# Homo sapiens RPS6KA3 – Ribosomal protein S6 kinase alpha-3 (entries 1 to 234 of 939)

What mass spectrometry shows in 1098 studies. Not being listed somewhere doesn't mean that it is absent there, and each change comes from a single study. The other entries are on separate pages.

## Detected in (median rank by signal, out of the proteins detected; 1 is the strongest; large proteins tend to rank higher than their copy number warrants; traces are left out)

- Huh7 cells (Homo sapiens with MERS coronavirus) [no. 210 of 6900 (1 study)]
- Huh7 cells (Homo sapiens with SARS coronavirus) [no. 240 of 6500 (1 study)]
- MEL202 R625G-DEG cells [no. 340 of 7900 (1 study)]
- Purkinje cells [no. 230 of 3400 (1 study)]
- Huh7 cells (Homo sapiens with Severe acute respiratory syndrome coronavirus 2) [no. 390 of 7600 (1 study)]
- memory T cells [no. 340 of 5500 (1 study)]
- HepAD38 cells [no. 310 of 4400 (1 study)]
- oocytes [no. 210 of 1900 (1 study)]
- Huh7 cells [no. 410 of 6500 (14 studies, middle half 260 to 1200)]
- 92-1 cells [no. 300 of 2900 (1 study)]
- ABC-1 cells [no. 330 of 3300 (1 study)]
- naive T cells [no. 440 of 5400 (1 study)]
- CD3+ T cells [no. 340 of 3100 (1 study)]
- TT cells [no. 560 of 8100 (1 study)]
- CD4+CCR6+ T cells [no. 450 of 5000 (1 study)]
- HepG2 cells [no. 520 of 5800 (21 studies, middle half 320 to 790)]
- A549-hACE2 cells [no. 560 of 6700 (1 study)]
- A549-hACE2 cells (Homo sapiens with Severe acute respiratory syndrome coronavirus 2) [no. 570 of 6700 (1 study)]
- HepaRG cells [no. 360 of 2400 (1 study)]
- hematopoietic stem cells [no. 440 of 3500 (1 study)]
- KBM-7 cells [no. 650 of 7500 (1 study)]
- MFM223 and MDA-MB-231 cells [no. 620 of 6900 (1 study)]
- UPMD2 cells [no. 420 of 3200 (1 study)]
- VL-17A cells [no. 590 of 6100 (1 study)]
- peripheral blood mononuclear cells [no. 590 of 5900 (5 studies, 210 to 1100)]
- midbrain organoids [no. 610 of 6300 (1 study)]
- OECM-1 cells [no. 630 of 6700 (1 study)]
- WM239A cells [no. 680 of 7200 (1 study)]
- A549 cells (Homo sapiens with Simian adenovirus Y25 with Severe acute respiratory syndrome coronavirus 2) [no. 640 of 6400 (1 study)]
- NCI-H1568 cells [no. 690 of 7200 (1 study)]
- Huh-7 Lunet cells [no. 430 of 2700 (1 study)]
- iPSC-derived microglia [no. 670 of 6500 (3 studies, 150 to 800)]
- skin-derived mast cells [no. 540 of 4100 (1 study)]
- SEM cells [no. 770 of 8100 (1 study)]
- SNU-C5 cells (Homo sapiens with Escherichia coli) [no. 830 of 9100 (1 study)]
- frontal lobe [no. 470 of 3000 (1 study)]
- conventional CD4+ T cells [no. 480 of 3000 (1 study)]
- HCCLM3 cells [no. 700 of 5800 (1 study)]
- NCI-H660 cells [no. 900 of 9500 (1 study)]
- SNU-C5 cells [no. 840 of 8000 (1 study)]
- LM2 cells [no. 810 of 7400 (1 study)]
- type 2 skeletal muscle fibers [no. 420 of 1900 (1 study)]
- DU145 cells [no. 770 of 6200 (2 studies, 350 to 1200)]
- peripheral blood leukocytes [no. 630 of 4100 (1 study)]
- urothelial tumoroids [no. 610 of 3800 (1 study)]
- NCM460 cells [no. 360 of 1300 (1 study)]
- intermediate monocytes [no. 660 of 4100 (1 study)]
- H460 cells [no. 840 of 6500 (1 study)]
- A-498 cells [no. 900 of 7400 (1 study)]
- NCI-H1975 cells [no. 780 of 5500 (2 studies, 470 to 1100)]
- osteosarcoma cells [no. 890 of 7100 (1 study)]
- giant cell tumor of bone cells [no. 890 of 7000 (1 study)]
- pancreatic neuroendocrine neoplasm [no. 890 of 7000 (1 study)]
- Capan-2 cells [no. 750 of 4900 (1 study)]
- thymus [no. 600 of 3100 (1 study)]
- HFF-1 cells (Homo sapiens with Monkeypox virus) [no. 610 of 3000 (1 study)]
- monocytes (Homo sapiens with Zika virus) [no. 590 of 2800 (1 study)]
- colorectal cancer organoids [no. 870 of 6200 (3 studies, 390 to 1600)]
- U-87 MG cells [no. 950 of 7400 (3 studies, 370 to 1300)]
- GSC456 glioblastoma stem cells [no. 940 of 7000 (1 study)]
- Ishikawa cells [no. 930 of 6800 (1 study)]
- QBI-293 cells [no. 950 of 7000 (1 study)]
- HEK293A cells [no. 760 of 4400 (1 study)]
- regulatory T cells [no. 650 of 3100 (1 study)]
- iPSC-derived myoblasts [no. 900 of 5700 (1 study)]
- A549 cells (Homo sapiens with Influenza B virus) [no. 870 of 5300 (1 study)]
- umbilical cord blood [no. 560 of 2200 (1 study)]
- thrombus [no. 590 of 2300 (1 study)]
- intestinal organoid monolayers (Homo sapiens with microbial community) [no. 990 of 6300 (1 study)]
- pancreatic β-like cell spheroids [no. 610 of 2400 (1 study)]
- SW620 cells [no. 1000 of 6500 (5 studies, 630 to 1100)]
- A375 cells [no. 980 of 5900 (14 studies, middle half 740 to 1100)]
- CD4+ T cells [no. 930 of 5200 (4 studies, 420 to 3700)]
- Caco-2 cells [no. 900 of 4900 (6 studies, 480 to 1300)]
- CD8+ T cells [no. 670 of 2600 (3 studies, 390 to 1000)]
- HFFF2 cells [no. 1100 of 6700 (1 study)]
- HFFF2 cells (Homo sapiens with Human betaherpesvirus 5) [no. 1100 of 6800 (1 study)]
- MRC-5 cells (Homo sapiens with Simian adenovirus Y25 with Severe acute respiratory syndrome coronavirus 2) [no. 1000 of 5900 (1 study)]
- dermal microvascular endothelial cells [no. 1100 of 6700 (2 studies, 960 to 1200)]
- nasal mucosa [no. 830 of 4000 (1 study)]
- KM12L4a cells [no. 1000 of 5600 (1 study)]
- A549 cells (Homo sapiens with Influenza A virus) [no. 1100 of 7100 (4 studies, 820 to 1300)]
- type 1 skeletal muscle fibers [no. 580 of 1900 (1 study)]
- leukemic stem/progenitor cells [no. 1200 of 7800 (1 study)]
- LS1034 cells [no. 1200 of 7900 (1 study)]
- U1 cells (Homo sapiens with Human immunodeficiency virus 1) [no. 1100 of 6400 (1 study)]
- GAMG cells [no. 1100 of 7000 (2 studies, 1100 to 1200)]
- HLE-B3 cells [no. 920 of 4600 (1 study)]
- induced regulatory T cells [no. 810 of 3500 (1 study)]
- renal proximal tubular epithelial cells (Homo sapiens with BK polyomavirus) [no. 1200 of 7500 (1 study)]
- osteoblasts [no. 1200 of 7100 (1 study)]
- blood platelets [no. 840 of 3700 (2 studies, 770 to 920)]
- LM3 cells [no. 1000 of 5300 (1 study)]
- lentoid bodies [no. 1300 of 8700 (1 study)]
- chronic lymphocytic leukemia cells [no. 860 of 3800 (3 studies, 720 to 1200)]
- foreskin fibroblasts [no. 1200 of 7200 (1 study)]
- H1792 cells [no. 760 of 2900 (1 study)]
- urothelial cells [no. 1200 of 7500 (1 study)]
- PC-3 and PC-3M cells [no. 730 of 2600 (1 study)]
- SW1463 cells [no. 1300 of 8600 (1 study)]
- endothelial cells [no. 940 of 4300 (1 study)]
- renal proximal tubular epithelial cells [no. 1200 of 7500 (1 study)]
- JeKo-1 cells [no. 1100 of 5500 (1 study)]
- bronchoalveolar lavage fluid [no. 980 of 4600 (1 study)]
- A549 cells (Homo sapiens with Severe acute respiratory syndrome coronavirus 2) [no. 930 of 4100 (4 studies, 720 to 1400)]
- tear fluid [no. 760 of 2700 (6 studies, 440 to 850)]
- AML blasts [no. 1100 of 5800 (2 studies, 1100 to 1200)]
- NLF cells [no. 880 of 3600 (1 study)]
- LS180 cells [no. 1500 of 11000 (1 study)]
- iPSC-derived podocytes [no. 860 of 3400 (1 study)]
- urothelial cells (Homo sapiens with BK polyomavirus) [no. 1300 of 7500 (1 study)]
- kidney tubulointerstitium [no. 1200 of 6800 (1 study)]
- neutrophils [no. 820 of 3100 (4 studies, 350 to 1100)]
- CHP-212 cells [no. 650 of 1900 (1 study)]
- lymphoma cell lines [no. 1400 of 9100 (1 study)]
- Huh7 cells (Homo sapiens with Poliovirus) [no. 630 of 1800 (1 study)]
- mobilized peripheral blood CD34+ cells [no. 1400 of 8300 (1 study)]
- activated CD4+ T cells [no. 880 of 3400 (1 study)]
- HPNE cells [no. 1100 of 4900 (1 study)]
- mature monocyte-derived dendritic cells [no. 930 of 3800 (1 study)]
- Huh1 cells [no. 1200 of 5900 (2 studies, 860 to 1500)]
- B cells [no. 1000 of 4400 (2 studies, 870 to 1100)]
- C3A cells [no. 890 of 3400 (1 study)]
- monocyte-derived macrophages [no. 1100 of 5000 (8 studies, middle half 780 to 1400)]
- iPSC-derived neuronal cells [no. 1300 of 7600 (1 study)]
- LNCaP cells [no. 1200 of 6000 (7 studies, 710 to 2800)]
- 293T cells (Homo sapiens with Severe acute respiratory syndrome coronavirus 2) [no. 1400 of 7600 (1 study)]
- SNU-423 cells [no. 1300 of 6600 (1 study)]
- Flp-In 293 cells [no. 1400 of 7700 (1 study)]
- Flp-In T-REx 293 cells [no. 1400 of 8300 (1 study)]
- mature monocyte-derived dendritic cells (Homo sapiens with human herpesvirus 1) [no. 960 of 3800 (1 study)]
- mature monocyte-derived dendritic cells (Homo sapiens with human herpesvirus 2) [no. 970 of 3800 (1 study)]
- THP-1 macrophages (Homo sapiens with Vaccinia virus) [no. 1300 of 7200 (1 study)]
- naive B cells [no. 920 of 3300 (2 studies, 830 to 1000)]
- A549 cells [no. 1300 of 6200 (29 studies, middle half 890 to 1600)]
- urothelial tumor cells [no. 980 of 3700 (1 study)]
- PSN1 cells [no. 1500 of 8900 (1 study)]
- liver spheroids [no. 1200 of 5900 (1 study)]
- PNT1A cells [no. 1200 of 5300 (1 study)]
- NCI-H929 cells [no. 1500 of 8500 (1 study)]
- gastric cancer cell lines [no. 1400 of 7500 (1 study)]
- HPAF-II cells [no. 1100 of 4900 (1 study)]
- colon goblet cells [no. 1300 of 6800 (1 study)]
- melanoma [no. 1400 of 7300 (3 studies, 1000 to 2600)]
- SET-2 cells [no. 1300 of 5900 (1 study)]
- cancer cell lines [no. 1400 of 6900 (2 studies, 480 to 2300)]
- carotid artery [no. 770 of 2200 (1 study)]
- HMC3 cells [no. 1500 of 8200 (1 study)]
- SK-MEL-28 cells [no. 1400 of 7000 (2 studies, 1300 to 1500)]
- soleus muscle [no. 1100 of 4700 (2 studies, 950 to 1300)]
- JJN-3 cells [no. 1500 of 8400 (1 study)]
- HEK293 Flp-In cells [no. 1500 of 8400 (1 study)]
- Caco-2 cells (Homo sapiens with Severe acute respiratory syndrome coronavirus 2) [no. 1200 of 5100 (4 studies, 540 to 1400)]
- monocyte-derived mature dendritic cells [no. 1000 of 3900 (1 study)]
- cholangiocytes [no. 1500 of 7500 (1 study)]
- SKM-1 cells [no. 1300 of 6000 (1 study)]
- head and neck squamous cell carcinoma tumor [no. 1600 of 9200 (1 study)]
- H441 cells [no. 1500 of 7600 (3 studies, 840 to 1600)]
- lung tumor [no. 1200 of 4700 (5 studies, 740 to 2000)]
- pancreatic duct-like organoids [no. 1200 of 5200 (2 studies, 890 to 1600)]
- KG-1 cells [no. 1300 of 6000 (1 study)]
- BT-549 cells [no. 1400 of 7000 (3 studies, 960 to 2200)]
- 1321N1 cells [no. 1800 of 11000 (1 study)]
- HMy2.C1R cells [no. 1500 of 7700 (1 study)]
- liver metastasis [no. 1500 of 7000 (1 study)]
- cultured cancer cells [no. 1600 of 8300 (1 study)]
- Huh7 cells (Homo sapiens with Zika virus) [no. 740 of 1800 (1 study)]
- SCC13 cells [no. 1100 of 4400 (1 study)]
- CD34+ hematopoietic stem/progenitor cells [no. 1500 of 7000 (1 study)]
- H226 cells [no. 990 of 3100 (1 study)]
- HPAC cells [no. 1400 of 6100 (1 study)]
- CD8+ CAR-T cells [no. 1400 of 6400 (1 study)]
- Huh7 cells (Homo sapiens with Dengue virus) [no. 760 of 1800 (1 study)]
- NALM-6 cells [no. 1600 of 8100 (1 study)]
- pancreatic tumor [no. 1600 of 8200 (2 studies, 1200 to 2000)]
- sperm [no. 1200 of 4500 (6 studies, 230 to 2200)]
- blood neutrophils [no. 1100 of 3800 (9 studies, middle half 1100 to 1300)]
- UT-7 cells [no. 1400 of 5900 (1 study)]
- UPMM3 cells [no. 1000 of 3200 (1 study)]
- UPMM2 cells [no. 980 of 3000 (1 study)]
- blood [no. 1100 of 3400 (1 study)]
- 293T cells [no. 1300 of 5400 (2 studies, 1300 to 1400)]
- organotypic epidermis [no. 1500 of 6700 (1 study)]
- kidney tubules [no. 1300 of 5000 (1 study)]
- ascending colon [no. 870 of 2300 (1 study)]
- monocytes [no. 980 of 2900 (4 studies, 520 to 1600)]
- cervical squamous cell carcinoma cells [no. 1500 of 6300 (1 study)]
- MEG-01 cells [no. 1600 of 7300 (2 studies, 1200 to 1900)]
- pancreatic islets [no. 1200 of 4700 (3 studies, 990 to 1400)]
- KG-1a cells [no. 1400 of 6000 (1 study)]
- A549 cells (Homo sapiens with Human adenovirus C serotype 5) [no. 1400 of 5600 (1 study)]
- OCI-Ly1 cells [no. 1600 of 7900 (1 study)]
- pancreatic stroma [no. 1300 of 5300 (1 study)]
- MNT-1 cells [no. 1400 of 5800 (2 studies, 1300 to 1500)]
- occipital cortex [no. 1100 of 3800 (1 study)]
- cardiac fibroblasts [no. 1200 of 3900 (1 study)]
- colon organoids [no. 1400 of 5400 (2 studies, 640 to 2100)]
- skeletal muscle [no. 860 of 2200 (15 studies, middle half 750 to 1100)]
- monocyte-derived mature dendritic cells (Homo sapiens with Human alphaherpesvirus 2) [no. 1200 of 3900 (1 study)]
- T cells [no. 1100 of 3700 (7 studies, 760 to 1900)]
- Mono-Mac-6 cells [no. 1400 of 6000 (1 study)]
- monocyte-derived mature dendritic cells (Homo sapiens with Human alphaherpesvirus 1) [no. 1200 of 3900 (1 study)]
- ocular surface [no. 750 of 1600 (1 study)]
- C-28/I2 cells [no. 1200 of 3800 (1 study)]
- A549-ACE2 cells [no. 1400 of 5700 (3 studies, 1300 to 1700)]
- brain organoids (Homo sapiens with Oropouche virus) [no. 1400 of 5200 (1 study)]
- honeycomb cyst airway [no. 1100 of 3500 (1 study)]
- kidney cortex [no. 1100 of 3600 (2 studies, 580 to 1700)]
- synovial membrane [no. 1600 of 7000 (1 study)]
- peripheral blood leukemia cells [no. 1400 of 5600 (3 studies, 1300 to 1600)]
- peripheral blood AML blasts [no. 1400 of 5500 (1 study)]
- EOL-1 cells [no. 1500 of 5900 (1 study)]
- iPSC-derived retinal pigment epithelium [no. 1700 of 7600 (1 study)]
- skin mast cells [no. 1000 of 2900 (1 study)]
- HEK293 cells [no. 1500 of 6000 (47 studies, middle half 1100 to 1900)]
- SW1990 cells [no. 1600 of 7000 (1 study)]
- KM12SM cells [no. 1600 of 6700 (1 study)]
- NB4 cells [no. 1400 of 4900 (2 studies, 1200 to 1500)]
- PC-3 cells [no. 1400 of 5200 (9 studies, middle half 830 to 1700)]
- articular chondrocytes [no. 1700 of 7200 (1 study)]
- acute myeloid leukemia cells [no. 1300 of 4300 (1 study)]
- A549-ACE2 cells (Homo sapiens with Severe acute respiratory syndrome coronavirus 2) [no. 1500 of 5700 (3 studies, 1300 to 1700)]
- SaOS-2 cells [no. 1600 of 7000 (1 study)]
- GP2d cells [no. 1600 of 6200 (1 study)]
- MM6 cells [no. 1500 of 5900 (1 study)]
- gingival fibroblasts (Homo sapiens with Human alphaherpesvirus 1) [no. 1400 of 5200 (1 study)]
- A375R cells [no. 1500 of 5600 (1 study)]
- prostate cancer cells [no. 2000 of 9600 (1 study)]
- SW480 cells [no. 1600 of 6700 (8 studies, middle half 1400 to 2400)]
- prostate [no. 1400 of 4700 (2 studies, 1000 to 1700)]
- HT-29 cells [no. 1700 of 7500 (5 studies, 710 to 2900)]
- pancreatic cancer cells [no. 1700 of 7000 (2 studies, 1000 to 2300)]
- T-ALL cells [no. 1700 of 7500 (1 study)]
- MV4-11 cells [no. 1600 of 6300 (6 studies, 1400 to 2200)]